# Mouse blastocysts compared with full-grown oocytes: protein levels (1 to 454 of 2270)

This comparison follows the mouse proteome from the full-grown (germinal vesicle) oocyte, before meiotic resumption, to the blastocyst, after zygotic genome activation and the first lineage split into trophectoderm and inner cell mass. Oocytes were taken from C57BL/6J ovaries after gonadotropin priming. Blastocysts came from C57BL/6J x PWK/PhJ matings, were collected at the 8-cell stage and then cultured in vitro. Equal numbers of oocytes or embryos were pooled and analysed by label-free mass spectrometry.

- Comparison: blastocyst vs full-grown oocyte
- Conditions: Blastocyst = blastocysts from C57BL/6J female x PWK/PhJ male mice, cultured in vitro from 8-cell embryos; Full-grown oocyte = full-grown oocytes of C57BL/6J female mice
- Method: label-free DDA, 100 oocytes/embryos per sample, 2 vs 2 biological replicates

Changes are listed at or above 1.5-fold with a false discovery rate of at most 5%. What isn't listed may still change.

Of 3028 proteins tested, 1375 were higher and 895 lower in “Blastocyst” than in “Full-grown oocyte”.

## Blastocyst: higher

| symbol | name | fold |
| --- | --- | --- |
| Krt8 | Keratin, type II cytoskeletal 8 | 2100x |
| Gsto1 | Glutathione S-transferase omega-1 | 630x |
| Lgals1 | Galectin-1 | 430x |
| Hdgf | Hepatoma-derived growth factor | 410x |
| Jup | Junction plakoglobin | 320x |
| Idh2 | Isocitrate dehydrogenase [NADP], mitochondrial | 240x |
| Got1 | Aspartate aminotransferase, cytoplasmic | 230x |
| Dsp | Desmoplakin | 230x |
| Adh1 | Alcohol dehydrogenase 1 | 200x |
| Snx2 | Sorting nexin-2 | 180x |
| Phgdh | D-3-phosphoglycerate dehydrogenase | 140x |
| Msh2 | DNA mismatch repair protein Msh2 | 140x |
| Top2a | DNA topoisomerase 2-alpha | 120x |
| Mybbp1a | Myb-binding protein 1A | 100x |
| Plcb3 | 1-phosphatidylinositol 4,5-bisphosphate phosphodiesterase beta-3 | 95x |
| Caprin1 | Caprin-1 | 93x |
| Got2 | Aspartate aminotransferase, mitochondrial | 91x |
| Msh6 | DNA mismatch repair protein Msh6 | 89x |
| Zyx | Zyxin | 85x |
| Acin1 | Apoptotic chromatin condensation inducer in the nucleus | 81x |
| Akap8 | A-kinase anchor protein 8 | 74x |
| Snx1 | Sorting nexin-1 | 73x |
| Tagln2 | Transgelin-2 | 72x |
| Hnrnpab | Heterogeneous nuclear ribonucleoprotein A/B | 68x |
| Lap3 | Cytosol aminopeptidase | 66x |
| Api5 | Apoptosis inhibitor 5 | 64x |
| Prep | Prolyl endopeptidase | 62x |
| Atxn2l | Ataxin-2-like protein | 61x |
| Ptbp1 | Polypyrimidine tract-binding protein 1 | 59x |
| Enah | Protein enabled homolog | 58x |
| Ppm1g | Protein phosphatase 1G | 54x |
| Numa1 | Nuclear mitotic apparatus protein 1 | 54x |
| Fbl | rRNA 2'-O-methyltransferase fibrillarin | 45x |
| Bclaf1 | Bcl-2-associated transcription factor 1 | 44x |
| Hnrnpa0 | Heterogeneous nuclear ribonucleoprotein A0 | 42x |
| Nufip2 | FMR1-interacting protein NUFIP2 | 42x |
| Nup50 | Nuclear pore complex protein Nup50 | 41x |
| Nvl | Nuclear valosin-containing protein-like | 41x |
| Npm1 | Nucleophosmin | 40x |
| H2bc4/H2bc18/H2bc9/… | Histone H2B type 1-C/E/G | 39x |
| Lmnb1 | Lamin-B1 | 39x |
| Nop58 | Nucleolar protein 58 | 39x |
| Snrpa | U1 small nuclear ribonucleoprotein A | 35x |
| Srsf6 | Serine/arginine-rich splicing factor 6 | 35x |
| Ubqln2 | Ubiquilin-2 | 35x |
| Hip1 | Huntingtin-interacting protein 1 | 31x |
| Supt5h | Transcription elongation factor SPT5 | 31x |
| Cstb | Cystatin-B | 29x |
| Hnrnpu | Heterogeneous nuclear ribonucleoprotein U | 29x |
| Hdac1 | Histone deacetylase 1 | 27x |
| Set | Protein SET | 27x |
| H4c1 | Histone H4 | 26x |
| U2surp | U2 snRNP-associated SURP motif-containing protein | 26x |
| Usp48 | Ubiquitin carboxyl-terminal hydrolase 48 | 26x |
| Ipo4 | Importin-4 | 26x |
| Acadl | Long-chain specific acyl-CoA dehydrogenase, mitochondrial | 25x |
| Sart1 | U4/U6.U5 tri-snRNP-associated protein 1 | 25x |
| Arvcf | Splicing regulator ARVCF | 24x |
| Thumpd1 | THUMP domain-containing protein 1 | 24x |
| G3bp1 | Ras GTPase-activating protein-binding protein 1 | 24x |
| Larp4 | La-related protein 4 | 23x |
| Rbm14 | RNA-binding protein 14 | 23x |
| Znf638 | Zinc finger protein 638 | 23x |
| Tex10 | Testis-expressed protein 10 | 23x |
| Snrnp70 | U1 small nuclear ribonucleoprotein 70 kDa | 23x |
| Nop56 | Nucleolar protein 56 | 23x |
| Mccc2 | Methylcrotonoyl-CoA carboxylase beta chain, mitochondrial | 22x |
| Trim28 | Transcription intermediary factor 1-beta | 21x |
| Tpm4 | Tropomyosin alpha-4 chain | 20x |
| Ccar1 | Cell division cycle and apoptosis regulator protein 1 | 20x |
| Dhx15 | ATP-dependent RNA helicase DHX15 | 20x |
| U2af2 | Splicing factor U2AF 65 kDa subunit | 20x |
| Rbm25 | RNA-binding protein 25 | 20x |
| Fus | RNA-binding protein FUS | 20x |
| Anxa2 | Annexin A2 | 20x |
| Ezr | Ezrin | 19x |
| Cndp2 | Cytosolic non-specific dipeptidase | 19x |
| Npc2 | NPC intracellular cholesterol transporter 2 | 19x |
| Ddx5 | Probable ATP-dependent RNA helicase DDX5 | 18x |
| Anxa11 | Annexin A11 | 18x |
| Hspa14 | Heat shock 70 kDa protein 14 | 18x |
| Sf3b1 | Splicing factor 3B subunit 1 | 18x |
| Dnajc2 | DnaJ homolog subfamily C member 2 | 18x |
| Srsf1 | Serine/arginine-rich splicing factor 1 | 17x |
| H2ax | Histone H2AX | 17x |
| Arpc5 | Actin-related protein 2/3 complex subunit 5 | 17x |
| Yars1 | Tyrosine--tRNA ligase, cytoplasmic | 17x |
| Smarca4 | SWI/SNF-related matrix-associated actin-dependent regulator of chromatin subfamily A member 4 | 17x |
| Yme1l1 | ATP-dependent zinc metalloprotease YME1L1 | 16x |
| Tmpo | Lamina-associated polypeptide 2, isoforms alpha/zeta | 16x |
| Sf3a2 | Splicing factor 3A subunit 2 | 15x |
| Srsf2 | Serine/arginine-rich splicing factor 2 | 14x |
| Polr2b | DNA-directed RNA polymerase II subunit RPB2 | 14x |
| Psap | Prosaposin | 14x |
| Erh | Enhancer of rudimentary homolog | 13x |
| Pdcd4 | Programmed cell death protein 4 | 13x |
| Hnrnpk | Heterogeneous nuclear ribonucleoprotein K | 13x |
| Tmem41b | Transmembrane protein 41B | 13x |
| Hmgb1 | High mobility group protein B1 | 12x |
| Cherp | Calcium homeostasis endoplasmic reticulum protein | 12x |
| Grn | Progranulin | 12x |
| U2af1 | Splicing factor U2AF 35 kDa subunit | 12x |
| Nolc1 | Nucleolar and coiled-body phosphoprotein 1 | 12x |
| Kif5b | Kinesin-1 heavy chain | 12x |
| Ehd1 | EH domain-containing protein 1 | 12x |
| Cad | Multifunctional protein CAD | 12x |
| Lasp1 | LIM and SH3 domain protein 1 | 12x |
| Ranbp3 | Ran-binding protein 3 | 12x |
| Pelp1 | Proline-, glutamic acid- and leucine-rich protein 1 | 12x |
| Thrap3 | Thyroid hormone receptor-associated protein 3 | 11x |
| Rbm27 | RNA-binding protein 27 | 11x |
| Sf3a1 | Splicing factor 3A subunit 1 | 11x |
| Uap1l1 | UDP-N-acetylhexosamine pyrophosphorylase-like protein 1 | 11x |

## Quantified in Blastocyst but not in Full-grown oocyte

| gene | protein name | replicates detected |
| --- | --- | --- |
| Lrp2 | Low-density lipoprotein receptor-related protein 2 | 2/2 |
| Fabp3 | Fatty acid-binding protein, heart | 2/2 |
| Sord | Sorbitol dehydrogenase | 2/2 |
| Bhmt | Betaine--homocysteine S-methyltransferase 1 | 2/2 |
| Hprt1 | Hypoxanthine-guanine phosphoribosyltransferase | 2/2 |
| Epcam | Epithelial cell adhesion molecule | 2/2 |
| H1-5 | Histone H1.5 | 2/2 |
| Btf3 | Transcription factor BTF3 | 2/2 |
| Ddx21 | Nucleolar RNA helicase 2 | 2/2 |
| Ass1 | Argininosuccinate synthase | 2/2 |
| Gpd1l | Glycerol-3-phosphate dehydrogenase 1-like protein | 2/2 |
| Gm2a | Ganglioside GM2 activator | 2/2 |
| Hk2 | Hexokinase-2 | 2/2 |
| H1-1 | Histone H1.1 | 2/2 |
| Psat1 | Phosphoserine aminotransferase | 2/2 |
| Ndrg1 | Protein NDRG1 | 2/2 |
| Echdc2 | Enoyl-CoA hydratase domain-containing protein 2, mitochondrial | 2/2 |
| Ckmt1 | Creatine kinase U-type, mitochondrial | 2/2 |
| Rsl1d1 | Ribosomal L1 domain-containing protein 1 | 2/2 |
| Nmes1 | Normal mucosa of esophagus-specific gene 1 protein | 2/2 |
| Gldc | Glycine dehydrogenase (decarboxylating), mitochondrial | 2/2 |
| H2az2/H2az1 | Histone H2A.V | 2/2 |
| H1-4 | Histone H1.4 | 2/2 |
| Macroh2a1 | Core histone macro-H2A.1 | 2/2 |
| Suclg2 | Succinate--CoA ligase [GDP-forming] subunit beta, mitochondrial | 2/2 |
| Alpl | Alkaline phosphatase, tissue-nonspecific isozyme | 2/2 |
| Ctsc | Dipeptidyl peptidase 1 | 2/2 |
| Igf2bp1 | Insulin-like growth factor 2 mRNA-binding protein 1 | 2/2 |
| Cdc5l | Cell division cycle 5-like protein | 2/2 |
| Lamc1 | Laminin subunit gamma-1 | 2/2 |
| Prps1/Prps2 | Ribose-phosphate pyrophosphokinase 1 | 2/2 |
| Smarca5 | SWI/SNF-related matrix-associated actin-dependent regulator of chromatin subfamily A member 5 | 2/2 |
| Tdrp | Testis development-related protein | 2/2 |
| Cbx3 | Chromobox protein homolog 3 | 2/2 |
| Myef2 | Myelin expression factor 2 | 2/2 |
| Top1 | DNA topoisomerase 1 | 2/2 |
| Actb | Actin, cytoplasmic 1 | 2/2 |
| Rcc1 | Regulator of chromosome condensation | 2/2 |
| Ddx17 | Probable ATP-dependent RNA helicase DDX17 | 2/2 |
| Npl | N-acetylneuraminate lyase | 2/2 |
| Ddah1 | N(G),N(G)-dimethylarginine dimethylaminohydrolase 1 | 2/2 |
| Nop2 | 28S rRNA (cytosine-C(5))-methyltransferase | 2/2 |
| Tspan8 | Tetraspanin-8 | 2/2 |
| Slc2a3 | Solute carrier family 2, facilitated glucose transporter member 3 | 2/2 |
| Plcd1 | 1-phosphatidylinositol 4,5-bisphosphate phosphodiesterase delta-1 | 2/2 |
| Pdcd11 | Protein RRP5 homolog | 2/2 |
| Gk5 | Glycerol kinase 5 | 2/2 |
| Sarnp | SAP domain-containing ribonucleoprotein | 2/2 |
| Lgals3 | Galectin-3 | 2/2 |
| Glul | Glutamine synthetase | 2/2 |
| Ctsa | Lysosomal protective protein | 2/2 |
| F11r | Junctional adhesion molecule A | 2/2 |
| Folr1 | Folate receptor alpha | 2/2 |
| Wdr12 | Ribosome biogenesis protein WDR12 | 2/2 |
| Parp14 | Protein mono-ADP-ribosyltransferase PARP14 | 2/2 |
| Pdlim5 | PDZ and LIM domain protein 5 | 2/2 |
| Rnpep | Aminopeptidase B | 2/2 |
| L1td1 | LINE-1 type transposase domain-containing protein 1 | 2/2 |
| Cd63 | CD63 antigen | 2/2 |
| Hexb | Beta-hexosaminidase subunit beta | 2/2 |
| Trim43a | Tripartite motif-containing protein 43A | 2/2 |
| Bcat1 | Branched-chain-amino-acid aminotransferase, cytosolic | 2/2 |
| Atxn10 | Ataxin-10 | 2/2 |
| Lima1 | LIM domain and actin-binding protein 1 | 2/2 |
| Hcfc1 | Host cell factor 1 | 2/2 |
| Ptbp3 | Polypyrimidine tract-binding protein 3 | 2/2 |
| Suz12 | Polycomb protein Suz12 | 2/2 |
| Niban1 | Protein Niban 1 | 2/2 |
| Gtpbp4 | GTP-binding protein 4 | 2/2 |
| Rrp12 | RRP12-like protein | 2/2 |
| Anp32e | Acidic leucine-rich nuclear phosphoprotein 32 family member E | 2/2 |
| Gtf2f2 | General transcription factor IIF subunit 2 | 2/2 |
| Lactb2 | Endoribonuclease LACTB2 | 2/2 |
| Nat10 | RNA cytidine acetyltransferase | 2/2 |
| Ubtf | Nucleolar transcription factor 1 | 2/2 |
| Ddx18 | ATP-dependent RNA helicase DDX18 | 2/2 |
| Anln | Anillin | 2/2 |
| Jarid2 | Protein Jumonji | 2/2 |
| Aldh18a1 | Delta-1-pyrroline-5-carboxylate synthase | 2/2 |
| Calcoco2 | Calcium-binding and coiled-coil domain-containing protein 2 | 2/2 |
| Mpp1 | 55 kDa erythrocyte membrane protein | 2/2 |
| Vasp | Vasodilator-stimulated phosphoprotein | 2/2 |
| Rbm47 | RNA-binding protein 47 | 2/2 |
| Nosip | Nitric oxide synthase-interacting protein | 2/2 |
| Ctbp2 | C-terminal-binding protein 2 | 2/2 |
| Pspc1 | Paraspeckle component 1 | 2/2 |
| Renbp | N-acylglucosamine 2-epimerase | 2/2 |
| Wtap | Pre-mRNA-splicing regulator WTAP | 2/2 |
| Dsg2 | Desmoglein-2 | 2/2 |
| Ctsl | Procathepsin L | 2/2 |
| Impdh1 | Inosine-5'-monophosphate dehydrogenase 1 | 2/2 |
| Asah1 | Acid ceramidase | 2/2 |
| Cbx5 | Chromobox protein homolog 5 | 2/2 |
| Dbt | Lipoamide acyltransferase component of branched-chain alpha-keto acid dehydrogenase complex, mitochondrial | 2/2 |
| Son | Protein SON | 2/2 |
| Hexa | Beta-hexosaminidase subunit alpha | 2/2 |
| Raly | RNA-binding protein Raly | 2/2 |
| Fbxo15 | F-box only protein 15 | 2/2 |
| Brix1 | Ribosome biogenesis protein BRX1 homolog | 2/2 |
| Gnl3 | Guanine nucleotide-binding protein-like 3 | 2/2 |
| Prpf6 | Pre-mRNA-processing factor 6 | 2/2 |
| Snrpc | U1 small nuclear ribonucleoprotein C | 2/2 |
| Hpdl | 4-hydroxyphenylpyruvate dioxygenase-like protein | 2/2 |
| Nfatc2ip | NFATC2-interacting protein | 2/2 |
| Cfdp1 | Craniofacial development protein 1 | 2/2 |
| Asns | Asparagine synthetase [glutamine-hydrolyzing] | 2/2 |
| Magoh/Magohb | Protein mago nashi homolog | 2/2 |
| Pym1 | Partner of Y14 and mago | 2/2 |
| Tbl3 | Transducin beta-like protein 3 | 2/2 |
| Exosc10 | Exosome complex component 10 | 2/2 |
| Lta4h | Leukotriene A-4 hydrolase | 2/2 |
| Sdc4 | Syndecan-4 | 2/2 |
| Havcr1 | Hepatitis A virus cellular receptor 1 homolog | 2/2 |
| Bop1 | Ribosome biogenesis protein BOP1 | 2/2 |

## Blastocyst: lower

| gene name | description | fold |
| --- | --- | --- |
| Astl | Astacin-like metalloendopeptidase | 2400x |
| Eif4enif1 | Eukaryotic translation initiation factor 4E transporter | 290x |
| Rab3gap1 | Rab3 GTPase-activating protein catalytic subunit | 190x |
| Gnb4 | Guanine nucleotide-binding protein subunit beta-4 | 140x |
| Rhpn2 | Rhophilin-2 | 98x |
| Ipo8 | Importin-8 | 84x |
| Gdf9 | Growth/differentiation factor 9 | 83x |
| Mtmr14 | Phosphatidylinositol-3,5-bisphosphate 3-phosphatase MTMR14 | 80x |
| Lsm14b | Protein LSM14 homolog B | 78x |
| Uhrf1 | E3 ubiquitin-protein ligase UHRF1 | 68x |
| Sh3glb2 | Endophilin-B2 | 61x |
| Kbtbd8 | Kelch repeat and BTB domain-containing protein 8 | 58x |
| Dcaf8 | DDB1- and CUL4-associated factor 8 | 56x |
| Ctps2 | CTP synthase 2 | 49x |
| Fmnl3 | Formin-like protein 3 | 45x |
| Gys1 | Glycogen [starch] synthase, muscle | 43x |
| Pak1 | Serine/threonine-protein kinase PAK 1 | 37x |
| Kif14 | Kinesin-like protein KIF14 | 36x |
| Nlrp5 | NACHT, LRR and PYD domains-containing protein 5 | 36x |
| Fbxw15 | F-box/WD repeat-containing protein 15 | 35x |
| Amacr | Alpha-methylacyl-CoA racemase | 35x |
| Hspa4l | Heat shock 70 kDa protein 4L | 32x |
| Tacc2 | Transforming acidic coiled-coil-containing protein 2 | 32x |
| Tle6 | Transducin-like enhancer protein 6 | 32x |
| Slc44a2 | Choline transporter-like protein 2 | 31x |
| Pik3cd | Phosphatidylinositol 4,5-bisphosphate 3-kinase catalytic subunit delta isoform | 31x |
| Atl1 | Atlastin-1 | 31x |
| Focad | Focadhesin | 30x |
| Rrm2b | Ribonucleoside-diphosphate reductase subunit M2 B | 29x |
| Myh11 | Myosin-11 | 28x |
| Ooep | Oocyte-expressed protein homolog | 28x |
| Spast | Spastin | 27x |
| Gbe1 | 1,4-alpha-glucan-branching enzyme | 25x |
| Ube2d3 | Ubiquitin-conjugating enzyme E2 D3 | 24x |
| Abr | Active breakpoint cluster region-related protein | 23x |
| Nlrp4b | NACHT, LRR and PYD domains-containing protein 4B | 23x |
| Cip2a | Protein CIP2A | 22x |
| Dnaja4 | DnaJ homolog subfamily A member 4 | 22x |
| Cmas | N-acylneuraminate cytidylyltransferase | 22x |
| Fbp1 | Fructose-1,6-bisphosphatase 1 | 21x |
| Hspa1b | Heat shock 70 kDa protein 1B | 20x |
| Oas1d | Inactive 2'-5'-oligoadenylate synthase 1D | 20x |
| Esrp1 | Epithelial splicing regulatory protein 1 | 20x |
| Naa16 | N-alpha-acetyltransferase 16, NatA auxiliary subunit | 19x |
| Elmod2 | ELMO domain-containing protein 2 | 19x |
| Hspa2 | Heat shock-related 70 kDa protein 2 | 18x |
| Ano10 | Anoctamin-10 | 18x |
| Ldha | L-lactate dehydrogenase A chain | 18x |
| Creld2 | Protein disulfide isomerase Creld2 | 17x |
| Khdc3 | KH domain-containing protein 3 | 17x |
| Zbed3 | Zinc finger BED domain-containing protein 3 | 17x |
| Tacc3 | Transforming acidic coiled-coil-containing protein 3 | 17x |
| Ube2g1 | Ubiquitin-conjugating enzyme E2 G1 | 17x |
| Gyg1 | Glycogenin-1 | 16x |
| Pdxdc1 | Pyridoxal-dependent decarboxylase domain-containing protein 1 | 16x |
| Daglb | Diacylglycerol lipase-beta | 16x |
| Tbcd | Tubulin-specific chaperone D | 16x |
| Rnf114 | E3 ubiquitin-protein ligase RNF114 | 15x |
| Pik3r4 | Phosphoinositide 3-kinase regulatory subunit 4 | 14x |
| Adam10 | Disintegrin and metalloproteinase domain-containing protein 10 | 14x |
| Rab4a | Ras-related protein Rab-4A | 14x |
| Golm1 | Golgi membrane protein 1 | 14x |
| Ptbp2 | Polypyrimidine tract-binding protein 2 | 14x |
| Vma22 | Vacuolar ATPase assembly protein VMA22 | 14x |
| Ybx2 | Y-box-binding protein 2 | 14x |
| Ldhd | Probable D-lactate dehydrogenase, mitochondrial | 14x |
| Pls1 | Plastin-1 | 14x |
| Psmf1 | Proteasome inhibitor PI31 subunit | 14x |
| Spin1 | Spindlin-1 | 13x |
| Itgav | Integrin alpha-V | 13x |
| Miox | Inositol oxygenase | 13x |
| Kdm2b | Lysine-specific demethylase 2B | 12x |
| Ldhc | L-lactate dehydrogenase C chain | 12x |
| Synj1 | Synaptojanin-1 | 12x |
| Usp9x | Ubiquitin carboxyl-terminal hydrolase 9X | 12x |
| Kntc1 | Kinetochore-associated protein 1 | 12x |
| G6pdx | Glucose-6-phosphate 1-dehydrogenase X | 12x |
| Usp30 | Ubiquitin carboxyl-terminal hydrolase 30 | 12x |
| Gstm5 | Glutathione S-transferase Mu 5 | 12x |
| Pik3c3 | Phosphatidylinositol 3-kinase catalytic subunit type 3 | 11x |
| Oas1c | Inactive 2'-5' oligoadenylate synthetase 1C | 11x |
| Lhpp | Phospholysine phosphohistidine inorganic pyrophosphate phosphatase | 11x |
| Myo6 | Unconventional myosin-VI | 11x |
| Pik3r1 | Phosphatidylinositol 3-kinase regulatory subunit alpha | 11x |
| Sel1l | Protein sel-1 homolog 1 | 11x |
| Hip1r | Huntingtin-interacting protein 1-related protein | 11x |
| Nopchap1 | NOP protein chaperone 1 | 11x |
| Dynll2 | Dynein light chain 2, cytoplasmic | 11x |
| Rab21 | Ras-related protein Rab-21 | 11x |
| Nlrp4e | NACHT, LRR and PYD domains-containing protein 4E | 11x |
| Glmn | Glomulin | 10x |
| Scfd2 | Sec1 family domain-containing protein 2 | 10x |
| Pfn2 | Profilin-2 | 10x |
| Mtmr7 | Phosphatidylinositol-3-phosphate phosphatase MTMR7 | 10x |
| Pdpk1 | 3-phosphoinositide-dependent protein kinase 1 | 9.9x |
| Ddx6 | Probable ATP-dependent RNA helicase DDX6 | 9.8x |
| Uba6 | Ubiquitin-like modifier-activating enzyme 6 | 9.8x |
| Rbpms2 | RNA-binding protein with multiple splicing 2 | 9.8x |
| Stx17 | Syntaxin-17 | 9.7x |
| Ski | Ski oncogene | 9.6x |
| Atg16l1 | Autophagy-related protein 16-1 | 9.6x |
| Nlrp4f | NACHT, LRR and PYD domains-containing protein 4F | 9.5x |
| Apeh | Acylamino-acid-releasing enzyme | 9.4x |
| Adss2 | Adenylosuccinate synthetase isozyme 2 | 9.4x |
| Vat1 | Synaptic vesicle membrane protein VAT-1 homolog | 9.2x |
| Myo5b | Unconventional myosin-Vb | 9.1x |
| Pgm2l1 | Glucose 1,6-bisphosphate synthase | 9.1x |
| Vps13a | Intermembrane lipid transfer protein VPS13A | 9x |
| Gmds | GDP-mannose 4,6 dehydratase | 9x |
| Pla2g4c | Cytosolic phospholipase A2 gamma | 9x |
| Paox | Peroxisomal N(1)-acetyl-spermine/spermidine oxidase | 9x |
| Ddx19a | ATP-dependent RNA helicase DDX19A | 8.9x |
| Pex5 | Peroxisomal targeting signal 1 receptor | 8.9x |

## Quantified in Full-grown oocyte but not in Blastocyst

| gene | name | replicates detected |
| --- | --- | --- |
| Cpeb1 | Cytoplasmic polyadenylation element-binding protein 1 | 2/2 |
| Zar1 | Zygote arrest protein 1 | 2/2 |
| Eif4e1b | Eukaryotic translation initiation factor 4E type 1B | 2/2 |
| Eef2k | Eukaryotic elongation factor 2 kinase | 2/2 |
| Lpin2 | Phosphatidate phosphatase LPIN2 | 2/2 |
| Rab3d | Ras-related protein Rab-3D | 2/2 |
| Elavl2/Elavl4 | ELAV-like protein 2 | 2/2 |
| Bmp15 | Bone morphogenetic protein 15 | 2/2 |
| Izumo1r | Sperm-egg fusion protein Juno | 2/2 |
| Patl2 | Protein PAT1 homolog 2 | 2/2 |
| Dop1b | Protein DOP1B | 2/2 |
| Pdlim2 | PDZ and LIM domain protein 2 | 2/2 |
| Ddx4 | ATP-dependent RNA helicase DDX4 | 2/2 |
| Oog1 | Oogenesin-1 | 2/2 |
| Asz1 | Ankyrin repeat, SAM and basic leucine zipper domain-containing protein 1 | 2/2 |
| Kit | Mast/stem cell growth factor receptor Kit | 2/2 |
| Bscl2 | Seipin | 2/2 |
| Cpa1 | Carboxypeptidase A1 | 2/2 |
| Tenm4 | Teneurin-4 | 2/2 |
| Hsd3b1 | 3 beta-hydroxysteroid dehydrogenase/Delta 5-->4-isomerase type 1 | 2/2 |
| Tdrd1 | Tudor domain-containing protein 1 | 2/2 |
| Itpr1 | Inositol 1,4,5-trisphosphate-gated calcium channel ITPR1 | 2/2 |
| Sh3kbp1 | SH3 domain-containing kinase-binding protein 1 | 2/2 |
| Cd81 | CD81 antigen | 2/2 |
| Eps8 | Epidermal growth factor receptor kinase substrate 8 | 2/2 |
| Ndrg4 | Protein NDRG4 | 2/2 |
| Spag1 | Sperm-associated antigen 1 | 2/2 |
| Tdrkh | Tudor and KH domain-containing protein | 2/2 |
| Rab3a | Ras-related protein Rab-3A | 2/2 |
| Synpo | Synaptopodin | 2/2 |
| P10404 | MLV-related proviral Env polyprotein | 2/2 |
| Fhip1a | FHF complex subunit HOOK-interacting protein 1A | 2/2 |
| Ca14 | Carbonic anhydrase 14 | 2/2 |
| Rps6ka3 | Ribosomal protein S6 kinase alpha-3 | 2/2 |
| Pde3a | cGMP-inhibited 3',5'-cyclic phosphodiesterase 3A | 2/2 |
| Slc30a3 | Probable proton-coupled zinc antiporter SLC30A3 | 2/2 |
| Ptpn18 | Tyrosine-protein phosphatase non-receptor type 18 | 2/2 |
| Oosp2 | Oocyte-secreted protein 2 | 2/2 |
| Itga2 | Integrin alpha-2 | 2/2 |
| Ero1b | ERO1-like protein beta | 2/2 |
| Laptm4b | Lysosomal-associated transmembrane protein 4B | 2/2 |
| Slc11a2 | Natural resistance-associated macrophage protein 2 | 2/2 |
| Heph | Hephaestin | 2/2 |
| Nobox | Homeobox protein NOBOX | 2/2 |
| Reep2 | Receptor expression-enhancing protein 2 | 2/2 |
| Dcaf11 | DDB1- and CUL4-associated factor 11 | 2/2 |
| Col6a6 | Collagen alpha-6(VI) chain | 2/2 |
| Klhl8 | Kelch-like protein 8 | 2/2 |
| Ndfip1 | NEDD4 family-interacting protein 1 | 2/2 |
| Gpx3 | Glutathione peroxidase 3 | 2/2 |
| Igsf3 | Immunoglobulin superfamily member 3 | 2/2 |
| Tusc3 | Dolichyl-diphosphooligosaccharide--protein glycosyltransferase subunit TUSC3 | 2/2 |
| Tmem168 | Transmembrane protein 168 | 2/2 |
| Ptgis | Prostacyclin synthase | 2/2 |
| Mindy3 | Ubiquitin carboxyl-terminal hydrolase MINDY-3 | 2/2 |
| Arhgap12 | Rho GTPase-activating protein 12 | 2/2 |
| Ms4a1 | B-lymphocyte antigen CD20 | 2/2 |
| Fbxo38 | F-box only protein 38 | 2/2 |
| Dipk2a | Divergent protein kinase domain 2A | 2/2 |
| Vma21 | Vacuolar ATPase assembly integral membrane protein Vma21 | 2/2 |
| Enpp5 | Ectonucleotide pyrophosphatase/phosphodiesterase family member 5 | 2/2 |
| Gpat2 | Glycerol-3-phosphate acyltransferase 2, mitochondrial | 2/2 |
| Ifit1 | Antiviral innate immune response effector IFIT1 | 2/2 |
| Nlrp9c | NACHT, LRR and PYD domains-containing protein 9C | 2/2 |
| Gtsf1 | Gametocyte-specific factor 1 | 2/2 |
| Sdc1 | Syndecan-1 | 2/2 |
| Serpini1 | Neuroserpin | 2/2 |
| Slc16a3 | Monocarboxylate transporter 4 | 2/2 |
| Ankrd44 | Serine/threonine-protein phosphatase 6 regulatory ankyrin repeat subunit B | 2/2 |
| Snx18 | Sorting nexin-18 | 2/2 |
| Mat1a | S-adenosylmethionine synthase isoform type-1 | 2/2 |
| Itm2b | Integral membrane protein 2B | 2/2 |
| Slc45a3 | Solute carrier family 45 member 3 | 2/2 |
| Agr3 | Anterior gradient protein 3 | 2/2 |
| Rnf141 | RING finger protein 141 | 2/2 |
| Vma12 | Vacuolar ATPase assembly protein VMA12 | 2/2 |
| Pdp1 | [Pyruvate dehydrogenase [acetyl-transferring]]-phosphatase 1, mitochondrial | 2/2 |
| Ankrd27 | Ankyrin repeat domain-containing protein 27 | 2/2 |
| Tmed3 | Transmembrane emp24 domain-containing protein 3 | 2/2 |
| Hsd17b7 | 3-keto-steroid reductase/17-beta-hydroxysteroid dehydrogenase 7 | 2/2 |
| Meak7 | MTOR-associated protein MEAK7 | 2/2 |
| Rictor | Rapamycin-insensitive companion of mTOR | 2/2 |
| Csad | Cysteine sulfinic acid decarboxylase | 2/2 |
| Rab38 | Ras-related protein Rab-38 | 2/2 |
| Cd36 | Platelet glycoprotein 4 | 2/2 |
| Ipcef1 | Interactor protein for cytohesin exchange factors 1 | 2/2 |
| Sema7a | Semaphorin-7A | 2/2 |
| Mdm4 | Protein Mdm4 | 2/2 |
| Vcpkmt | Protein N-lysine methyltransferase METTL21D | 2/2 |
| Naa11 | N-alpha-acetyltransferase 11 | 2/2 |
| Dock9 | Dedicator of cytokinesis protein 9 | 2/2 |
| Romo1 | Reactive oxygen species modulator 1 | 2/2 |
| Kctd3 | BTB/POZ domain-containing protein KCTD3 | 2/2 |
| Stbd1 | Starch-binding domain-containing protein 1 | 2/2 |
| Cds1 | Phosphatidate cytidylyltransferase 1 | 2/2 |
| Txnrd3 | Thioredoxin reductase 3 | 2/2 |
| Lama2 | Laminin subunit alpha-2 | 2/2 |
| Tamm41 | Phosphatidate cytidylyltransferase, mitochondrial | 2/2 |
| Gnrh1 | Progonadoliberin-1 | 2/2 |
| Myo5a | Unconventional myosin-Va | 2/2 |
| Map3k19 | Mitogen-activated protein kinase kinase kinase 19 | 2/2 |
| Pla2g12a | Group XIIA secretory phospholipase A2 | 2/2 |
| Sec22a | Vesicle-trafficking protein SEC22a | 2/2 |
| Abcc1 | Multidrug resistance-associated protein 1 | 2/2 |
| Rab27a | Ras-related protein Rab-27A | 2/2 |
| Mtmr9 | Myotubularin-related protein 9 | 2/2 |
| Jam3 | Junctional adhesion molecule C | 2/2 |
| Mtmr3 | Phosphatidylinositol-3,5-bisphosphate 3-phosphatase MTMR3 | 2/2 |
| Pacs1 | Phosphofurin acidic cluster sorting protein 1 | 2/2 |
| Ahcyl1 | S-adenosylhomocysteine hydrolase-like protein 1 | 2/2 |
| Aktip | AKT-interacting protein | 2/2 |
| Magi1 | Membrane-associated guanylate kinase, WW and PDZ domain-containing protein 1 | 2/2 |
| Dazl | Deleted in azoospermia-like | 2/2 |
| Haus8 | HAUS augmin-like complex subunit 8 | 2/2 |

Epithelial and junctional proteins of the trophectoderm (keratin 8, desmoplakin, plakoglobin, EpCAM) rise sharply. Oocyte-specific factors fall or are not detected in blastocysts, including the oocyte growth factors GDF9 and BMP15, the egg receptor Juno, ZAR1, CPEB1, DDX4 and the cortical granule protease ovastacin (ASTL). Blastocysts were grown in culture for their last stages and contain many cells, so the comparison mixes developmental change with in vitro culture and the greater number of nuclei.